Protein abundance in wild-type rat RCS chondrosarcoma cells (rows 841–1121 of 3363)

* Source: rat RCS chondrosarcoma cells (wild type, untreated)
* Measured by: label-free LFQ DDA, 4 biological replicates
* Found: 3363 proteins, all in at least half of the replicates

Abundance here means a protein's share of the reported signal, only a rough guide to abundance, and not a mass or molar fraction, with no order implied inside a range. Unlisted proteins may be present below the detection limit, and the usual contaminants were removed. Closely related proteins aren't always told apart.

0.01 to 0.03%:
* A0A0G2K763
* Abcf1 – ATP-binding cassette sub-family F member 1
* Abhd12 – Lysophosphatidylserine lipase ABHD12
* Acad9 – Complex I assembly factor ACAD9, mitochondrial
* Acadl – Long-chain specific acyl-CoA dehydrogenase, mitochondrial
* Acadvl – Very long-chain specific acyl-CoA dehydrogenase, mitochondrial
* Acbd3 – Golgi resident protein GCP60
* Acox1 – Peroxisomal acyl-coenzyme A oxidase 1
* Acp1 – Low molecular weight phosphotyrosine protein phosphatase
* Adh5 – Alcohol dehydrogenase class-3
* Adpgk – ADP-dependent glucokinase
* Adsl – Adenylosuccinate lyase
* Alpl – Alkaline phosphatase, tissue-nonspecific isozyme
* Anapc1 – Anaphase promoting complex subunit 1
* Anxa4 – Annexin A4
* Anxa8 – Annexin A8
* Ap2m1 – AP-2 complex subunit mu
* Ap3d1 – AP-3 complex subunit delta-1
* Apex1 – DNA repair nuclease/redox regulator APEX1
* Apmap – Adipocyte plasma membrane-associated protein
* Arfip1 – Arfaptin-1
* Arhgap1 – Rho GTPase activating protein 1
* Arl1 – ADP-ribosylation factor-like protein 1
* Arl8a – ADP-ribosylation factor like GTPase 8A
* Arpc1b – Actin-related protein 2/3 complex subunit 1B
* Arpc3 – Actin-related protein 2/3 complex subunit 3
* Arpc4
* Arpc5 – Actin-related protein 2/3 complex subunit 5
* Asph – Aspartyl/asparaginyl beta-hydroxylase
* Atad3a – ATPase family AAA domain-containing protein 3A
* Atp5me – ATP synthase F(0) complex subunit e, mitochondrial
* Atp6v1b2 – V-type proton ATPase subunit B, brain isoform
* Atp6v1e1 – V-type proton ATPase subunit E 1
* Bag6 – Large proline-rich protein BAG6
* Bckdk – Branched-chain alpha-ketoacid dehydrogenase kinase
* Bysl – Bystin
* Capza2 – F-actin-capping protein subunit alpha-2
* Capzb – F-actin-capping protein subunit beta
* Cbx3 – Chromobox 3
* Ccdc47 – PAT complex subunit CCDC47
* Cd2ap – CD2-associated protein
* Cdc37 – Hsp90 co-chaperone Cdc37
* Cdk1 – Cyclin-dependent kinase 1
* Cers2 – Ceramide synthase 2
* Chst11 – Carbohydrate sulfotransferase 11
* Ckap5 – Cytoskeleton-associated protein 5
* Clptm1
* Cnn2 – Calponin
* Cnp – 2',3'-cyclic-nucleotide 3'-phosphodiesterase
* Cnpy2 – Canopy FGF signaling regulator 2
* Cope – Coatomer subunit epsilon
* Cox6c2/Cox6c1 – Cytochrome c oxidase subunit 6C-2
* Cpsf1 – Cleavage and polyadenylation specificity factor subunit 1
* Cpsf6 – Cleavage and polyadenylation specificity factor subunit 6
* Csnk2b – Casein kinase II subunit beta
* Ctbp2 – C-terminal-binding protein 2
* Ctnnd1 – Catenin delta 1
* Ctsl – Procathepsin L
* Cul1 – Cullin-1
* Cul3 – Cullin-3
* Cyc1 – Cytochrome c-1
* Cycs – Cytochrome c, somatic
* Cyfip1 – Cytoplasmic FMR1-interacting protein
* Cyp51a1 – Lanosterol 14-alpha demethylase
* Dcakd – Dephospho-CoA kinase domain-containing protein
* Dclk1 – Doublecortin-like kinase 1
* Ddah1 – N(G),N(G)-dimethylarginine dimethylaminohydrolase 1
* Ddx17 – RNA helicase
* Ddx42 – ATP-dependent RNA helicase DDX42
* Derl1
* Dhrs1 – Dehydrogenase/reductase SDR family member 1
* Dlg1 – Disks large homolog 1
* Dnm1 – Dynamin-1
* Dnmt1 – DNA (cytosine-5)-methyltransferase 1
* Drg1 – Developmentally-regulated GTP-binding protein 1
* Dst – Dystonin
* Eci1 – Enoyl-CoA delta isomerase 1, mitochondrial
* Eea1 – Early endosome antigen 1
* Eef1e1
* Eif3g – Eukaryotic translation initiation factor 3 subunit G
* Eif3k – Eukaryotic translation initiation factor 3 subunit K
* Eif6 – Eukaryotic translation initiation factor 6
* Elac2 – Zinc phosphodiesterase ELAC protein 2
* Elob – Elongin-B
* Eloc – Elongin-C
* Enah – Protein enabled homolog
* Epb41l2 – Erythrocyte membrane protein band 4.1-like 2
* Esd – S-formylglutathione hydrolase
* Ezr – Ezrin
* Fads1 – Acyl-CoA (8-3)-desaturase
* Fam20b – FAM20B, glycosaminoglycan xylosylkinase
* Fam91a1 – Fam91a1 protein
* Farsa – Phenylalanine--tRNA ligase alpha subunit
* Fdps – Farnesyl pyrophosphate synthase
* Fkbp11 – Peptidyl-prolyl cis-trans isomerase
* Fscn1 – Fascin
* Fubp3 – Far upstream element binding protein 3
* Fxr1 – RNA-binding protein FXR1
* Gale – UDP-glucose 4-epimerase
* Gba – Glucosylceramidase
* Gfm1 – Elongation factor G, mitochondrial
* Ggcx – Vitamin K-dependent gamma-carboxylase
* Glb1 – Beta-galactosidase
* Glod4 – Glyoxalase domain-containing protein 4
* Gmppa – Mannose-1-phosphate guanylyltransferase regulatory subunit alpha
* Gna11 – Guanine nucleotide-binding protein subunit alpha-11
* Golph3 – Golgi phosphoprotein 3
* Gorasp2 – Golgi reassembly-stacking protein 2
* Grsf1 – G-rich sequence factor 1
* Gsto1 – Glutathione S-transferase omega-1
* Gtf2f2 – General transcription factor IIF subunit 2
* Gtpbp4 – Nucleolar GTP-binding protein 1
* H2az1 – Histone H2A.Z
* Hexb – Beta-hexosaminidase subunit beta
* Hk2 – Hexokinase-2
* Hnrnpc – Heterogeneous nuclear ribonucleoprotein C
* Hnrnpul1 – Heterogeneous nuclear ribonucleoprotein U-like 1
* Hnrnpul2 – Heterogeneous nuclear ribonucleoprotein U-like 2
* Igf2bp3 – Insulin-like growth factor 2 mRNA binding protein 3
* Ilf2 – Interleukin enhancer-binding factor 2
* Ilf3 – Interleukin enhancer-binding factor 3
* Inpp1
* Itgb1 – Integrin beta-1
* Ivd – Isovaleryl-CoA dehydrogenase, mitochondrial
* Khdrbs1 – KH domain-containing, RNA-binding, signal transduction-associated protein 1
* Ktn1 – Kinectin 1
* Lamc1 – Laminin subunit gamma-1
* Lamp1 – Lysosome-associated membrane glycoprotein 1
* Lasp1 – LIM and SH3 domain protein 1
* Lgals3 – Galectin-3
* Lig1 – DNA ligase 1
* Lrp1 – Prolow-density lipoprotein receptor-related protein 1
* Ltn1 – E3 ubiquitin-protein ligase listerin
* Mad2l1 – Mitotic spindle assembly checkpoint protein MAD2A
* Man2b1 – Alpha-mannosidase
* Me2 – Malic enzyme
* Meltf – Melanotransferrin
* Mesd – LRP chaperone MESD
* Mest – Mesoderm-specific transcript homolog protein
* Mgp – Matrix Gla protein
* Mlec – Malectin
* Mob1a – MOB kinase activator 1A
* Msh2 – DNA mismatch repair protein Msh2
* Msi2 – Musashi RNA-binding protein 2
* Mtch2 – Mitochondrial carrier 2
* Mtmr7 – Myotubularin related protein 7
* Mtpn – Myotrophin
* Myef2 – Myelin expression factor 2
* Myh14 – Myosin heavy chain 14
* Naa15 – N(alpha)-acetyltransferase 15, NatA auxiliary subunit
* Naa25 – N-alpha-acetyltransferase 25, NatB auxiliary subunit
* Naa50 – N-alpha-acetyltransferase 50
* Napa – Alpha-soluble NSF attachment protein
* Nat10 – RNA cytidine acetyltransferase
* Ncbp1 – Nuclear cap-binding protein subunit 1
* Ncln – BOS complex subunit NCLN
* Ndufa10 – NADH dehydrogenase [ubiquinone] 1 alpha subcomplex subunit 10, mitochondrial
* Ndufs2 – NADH dehydrogenase [ubiquinone] iron-sulfur protein 2, mitochondrial
* Ndufs3 – NADH dehydrogenase [ubiquinone] iron-sulfur protein 3, mitochondrial
* Nit2 – Omega-amidase NIT2
* Nob1 – RNA-binding protein NOB1
* Nol6 – Nucleolar protein 6
* Nop58 – Nucleolar protein 58
* Nt5c3b – 7-methylguanosine phosphate-specific 5'-nucleotidase
* Nucb1 – Nucleobindin-1
* Nup93 – Nuclear pore complex protein Nup93
* Nutf2 – Nuclear transport factor 2
* Ogt – UDP-N-acetylglucosamine--peptide N-acetylglucosaminyltransferase 110 kDa subunit
* Pafah1b2 – Platelet-activating factor acetylhydrolase IB subunit alpha2
* Pcyox1 – Prenylcysteine oxidase 1
* Pdap1 – 28 kDa heat- and acid-stable phosphoprotein
* Pdcd10 – Programmed cell death protein 10
* Pdcd5 – Programmed cell death protein 5
* Pdha1 – Pyruvate dehydrogenase E1 component subunit alpha, somatic form, mitochondrial
* Pfdn6 – Prefoldin subunit 6
* Pfkl – ATP-dependent 6-phosphofructokinase, liver type
* Pitrm1 – Pitrilysin metalloproteinase 1
* Plaa – Phospholipase A-2-activating protein
* Plbd2 – Putative phospholipase B-like 2
* Plcg1 – 1-phosphatidylinositol 4,5-bisphosphate phosphodiesterase gamma-1
* Plin3 – Perilipin
* Pls3 – Plastin-3
* Pmpca – Mitochondrial-processing peptidase subunit alpha
* Poldip2 – Polymerase delta-interacting protein 2
* Pon2 – Serum paraoxonase/arylesterase 2
* Pop1 – POP1 homolog, ribonuclease P/MRP subunit
* Ppp1r7 – Protein phosphatase 1 regulatory subunit 7
* Ppp2ca – Serine/threonine-protein phosphatase 2A catalytic subunit alpha isoform
* Ppp6r3 – Protein phosphatase 6, regulatory subunit 3
* Prkacb – cAMP-dependent protein kinase catalytic subunit beta
* Prkar1a – cAMP-dependent protein kinase type I-alpha regulatory subunit
* Prmt5 – Protein arginine N-methyltransferase 5
* Prpf40a – Pre-mRNA-processing factor 40 homolog A
* Prxl2a – Peroxiredoxin-like 2A
* Psmb3 – Proteasome subunit beta type-3
* Psmb4 – Proteasome subunit beta type-4
* Psmb6 – Proteasome subunit beta type-6
* Psmd4
* Ptpn11 – Tyrosine-protein phosphatase non-receptor type 11
* Puf60 – Poly(U)-binding-splicing factor PUF60
* Pus7 – Pseudouridylate synthase 7 homolog
* Pycr1 – Pyrroline-5-carboxylate reductase
* Rab21 – Ras-related protein Rab-21
* Rab6a – Ras-related protein Rab-6A
* Rac1 – Ras-related C3 botulinum toxin substrate 1
* Rbm14 – RNA-binding protein 14
* Rhoa – Transforming protein RhoA
* Riox2 – Ribosomal oxygenase 2
* Rpa1 – Replication protein A subunit
* Rpl36a – Large ribosomal subunit protein eL42
* Rps26 – Small ribosomal subunit protein eS26
* Rrm2 – Ribonucleoside-diphosphate reductase subunit M2
* S100b – Protein S100-B
* Scarb2 – Lysosome membrane protein 2
* Sccpdh – Saccharopine dehydrogenase-like oxidoreductase
* Sdf4 – 45 kDa calcium-binding protein
* Sdhb – Succinate dehydrogenase [ubiquinone] iron-sulfur subunit, mitochondrial
* Sec11a – Signal peptidase complex catalytic subunit SEC11A
* Sec13 – Protein SEC13 homolog
* Sec23a – Protein transport protein SEC23
* Sf1 – Splicing factor 1
* Sf3b4 – Splicing factor 3B subunit 4
* Sh3gl1 – Endophilin-A2
* Skp1 – S-phase kinase-associated protein 1
* Slc25a1 – Tricarboxylate transport protein, mitochondrial
* Slc25a10 – Mitochondrial dicarboxylate carrier
* Smc1a – Structural maintenance of chromosomes protein 1A
* Smc2 – Structural maintenance of chromosomes protein
* Smc4 – Structural maintenance of chromosomes protein
* Smchd1 – Structural maintenance of chromosomes flexible hinge domain containing 1
* Snrpd1
* Snrpd2 – Small nuclear ribonucleoprotein Sm D2
* Snrpe – Small nuclear ribonucleoprotein E
* Snu13 – NHP2-like protein 1
* Snx1 – Sorting nexin-1
* Snx2 – Sorting nexin-2
* Sord – Sorbitol dehydrogenase
* Srgap2 – SLIT-ROBO Rho GTPase-activating protein 2
* Srrm2 – Serine/arginine repetitive matrix 2
* Srrt
* Stat1 – Signal transducer and activator of transcription
* Stoml2 – Stomatin-like protein 2, mitochondrial
* Stt3b – Dolichyl-diphosphooligosaccharide--protein glycosyltransferase subunit STT3B
* Stxbp1 – Syntaxin-binding protein 1
* Sugt1 – Protein SGT1 homolog
* Sumo2 – Small ubiquitin-related modifier 2
* Surf4 – Surfeit locus protein 1
* Tacc1 – Transforming, acidic coiled-coil containing protein 1
* Tcerg1 – Transcription elongation regulator 1
* Tmed9 – Transmembrane emp24 domain-containing protein 9
* Tomm34 – Mitochondrial import receptor subunit TOM34
* Tomm70 – Mitochondrial import receptor subunit TOM70
* Tor1aip1 – Torsin-1A-interacting protein 1
* Tpm1 – Tropomyosin alpha-1 chain
* Trmt112 – Multifunctional methyltransferase subunit TRM112-like protein
* Trpv4 – Transient receptor potential cation channel subfamily V member 4
* Tsr1 – Pre-rRNA-processing protein TSR1 homolog
* Tuba1c – Tubulin alpha-1C chain
* U2surp – U2 snRNP-associated SURP domain containing
* Uap1l1 – UDP-N-acetylhexosamine pyrophosphorylase-like protein 1
* Ubap2 – Ubiquitin-associated protein 2
* Ubap2l
* Ube2v2 – Ubiquitin-conjugating enzyme E2 variant 2
* Ube2z – Ubiquitin-conjugating enzyme E2 Z
* Ube3c – Ubiquitin-protein ligase E3C
* Ubr4 – E3 ubiquitin-protein ligase UBR4
* Uck2 – Uridine-cytidine kinase 2
* Ufl1 – E3 UFM1-protein ligase 1
* Ufsp2 – Ufm1-specific protease 2
* Uhrf1 – E3 ubiquitin-protein ligase UHRF1
* Usp39 – Ubiquitin carboxyl-terminal hydrolase 39
* Usp7 – Ubiquitin carboxyl-terminal hydrolase 7
* Usp9x – Ubiquitin carboxyl-terminal hydrolase
* Vapb – Vesicle-associated membrane protein-associated protein B
* Vps29 – Vacuolar protein sorting-associated protein 29
* Vps36 – Vacuolar protein-sorting-associated protein 36
* Washc5 – WASH complex subunit 5
* Wdr77 – Methylosome protein WDR77
* Xpot
* Ykt6 – Synaptobrevin homolog YKT6
* Zmpste24 – CAAX prenyl protease